Cricetulus griseus I79_011928 (ATP synthase-coupling factor 6, mitochondrial)

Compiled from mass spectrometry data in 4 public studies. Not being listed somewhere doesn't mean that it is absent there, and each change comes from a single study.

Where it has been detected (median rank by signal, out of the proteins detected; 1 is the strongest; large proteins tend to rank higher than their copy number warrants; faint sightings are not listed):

• CHO-K1GS cells | rank 640 of 4700 (1 study)
• CHO-K1 cells | rank 1500 of 4400 (3 studies, 920 to 2300)

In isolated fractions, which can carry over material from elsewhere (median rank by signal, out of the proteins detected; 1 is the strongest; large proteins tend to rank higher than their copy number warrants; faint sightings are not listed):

• CHO cells, subcellular fractions pooled | rank 1100 of 4600 (1 study)